**Macaca mulatta C1QC (Complement C1q C chain) [F7HEL0]**

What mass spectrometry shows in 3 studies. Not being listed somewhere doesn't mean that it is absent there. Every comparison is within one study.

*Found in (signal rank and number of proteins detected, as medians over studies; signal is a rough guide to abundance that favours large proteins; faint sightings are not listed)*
  cerebrospinal fluid  no. 110 of 750 (1 study)
  aortic arch  no. 690 of 4800 (1 study)
  hypothalamus  no. 790 of 6100 (1 study)
  superior temporal gyrus  no. 1100 of 6000 (1 study)
  femoral vein  no. 900 of 3300 (1 study)
  frontal pole  no. 1200 of 6000 (1 study)
  kidney  no. 1500 of 5900 (1 study)
  carotid artery  no. 1300 of 4500 (1 study)
  spleen  no. 1600 of 6400 (1 study)
  uterus  no. 1400 of 4800 (1 study)
  stomach  no. 1700 of 6600 (1 study)
  facial skin  no. 1300 of 3400 (1 study)
  ileocecum  no. 1600 of 5300 (1 study)
  skin of back  no. 1700 of 5300 (1 study)
  cecum  no. 1900 of 6500 (1 study)
  femoral artery  no. 1500 of 3500 (1 study)
  supramarginal gyrus  no. 2100 of 6200 (1 study)
  lung  no. 2400 of 6200 (1 study)
  hippocampus  no. 2400 of 5800 (1 study)
  thymus  no. 2600 of 6800 (1 study)
  fallopian tube  no. 2900 of 6400 (1 study)
  adrenal gland  no. 3100 of 7100 (1 study)
  liver  no. 2500 of 4900 (1 study)
  heart  no. 2100 of 3300 (1 study)
  duodenum  no. 2800 of 5900 (1 study)
  thyroid gland  no. 3100 of 5000 (1 study)
  pituitary gland  no. 4000 of 7200 (1 study)

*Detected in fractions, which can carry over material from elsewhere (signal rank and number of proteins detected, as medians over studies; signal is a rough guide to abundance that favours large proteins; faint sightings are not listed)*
  amniotic fluid, depleted of abundant proteins  no. 320 of 1300 (1 study)

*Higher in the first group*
  elderly (23-27 years) vs juvenile (3 years) — aortic arch of female rhesus macaques — 5.2-fold (n=4)
  elderly (23-27 years) vs juvenile (3 years) — lung of female rhesus macaques — 2.1-fold (n=4)
  elderly (23-27 years) vs juvenile (3 years) — ovary of female rhesus macaques — 4.8-fold (n=4)

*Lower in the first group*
  gestation day 110 vs day 85 — albumin-depleted amniotic fluid from pregnant rhesus macaques — 3.8-fold (n=7)
  gestation day 135 vs day 85 — albumin-depleted amniotic fluid from pregnant rhesus macaques — 3.2-fold (n=7)